## RPS0A Small ribosomal subunit protein uS2A, Saccharomyces cerevisiae [P32905]

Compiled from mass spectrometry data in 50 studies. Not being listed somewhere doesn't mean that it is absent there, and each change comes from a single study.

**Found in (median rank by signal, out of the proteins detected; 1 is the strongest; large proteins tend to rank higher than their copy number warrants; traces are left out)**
cultured cells | #140 of 2900 (44 studies, middle half 73 to 310)

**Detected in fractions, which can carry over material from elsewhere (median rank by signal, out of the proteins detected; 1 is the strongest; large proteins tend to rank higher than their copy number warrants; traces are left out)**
cultured cells, insoluble fraction | #39 of 3300 (1 study)
cultured cells, ribosomes | #45 of 1900 (1 study)
cultured cells, 24,000 g pellet | #120 of 3400 (1 study)
cultured cells, 78,000 g pellet | #110 of 2800 (1 study)
cultured cells, 12,000 g pellet | #160 of 3600 (1 study)
cultured cells, cytosol | #160 of 2600 (1 study)
cultured cells, 1,000 g pellet | #200 of 3900 (1 study)
cultured cells, 3,000 g pellet | #220 of 3900 (1 study)
cultured cells, nucleus | #210 of 3400 (2 studies, 36 to 380)
cultured cells, 6,000 g pellet | #250 of 4000 (1 study)
cultured cells, chromatin | #920 of 4000 (1 study)

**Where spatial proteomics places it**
ribosome | yeast cells

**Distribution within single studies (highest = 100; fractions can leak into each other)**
fractions of cultured cells: 100 kDa filter retentate 100, 30 kDa filter retentate 3
fractions of cultured cells: 78,000 g pellet 100, 24,000 g pellet 61, cytosol 55, 1,000 g pellet 41, down to 6,000 g pellet 25

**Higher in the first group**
Zeocin vs untreated, in wild-type cells — chromatin fraction of alpha-factor G1-arrested Saccharomyces cerevisiae cells — 1.4-fold (n=3)
2 h recovery vs YPE growth, wild type — Saccharomyces cerevisiae cells — 2-fold (n=3)

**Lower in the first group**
tunicamycin (4 h) vs untreated — wild-type Saccharomyces cerevisiae cells grown in SCD medium — 2-fold (n=4)
tunicamycin (4 h) vs untreated, in rpn4 deletion cells — wild-type Saccharomyces cerevisiae cells grown in SCD medium — 1.6-fold (n=4)

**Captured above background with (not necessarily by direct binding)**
eGFP-Atg8 pull-down vs untagged control — anti-GFP pull-downs from rapamycin-treated Saccharomyces cerevisiae cells — 2.9-fold (n=4)
Myc-tagged wild-type Stm1 pull-down vs control pull-down — anti-Myc pull-downs from Saccharomyces cerevisiae cells — 3.8-fold (n=3)
Myc-tagged N-terminal deletion Stm1 pull-down vs control pull-down — anti-Myc pull-downs from Saccharomyces cerevisiae cells — 2.5-fold (n=3)

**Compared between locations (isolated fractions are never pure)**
Elo3-isolated ER membranes vs whole cell lysate — Saccharomyces cerevisiae cells expressing Elo3 bait grown in SCD complete medium — 17-fold lower (n=3)
Rtn1-isolated ER membranes vs whole cell lysate — Saccharomyces cerevisiae cells expressing Rtn1 bait grown in SCD complete medium — 8.7-fold lower (n=3)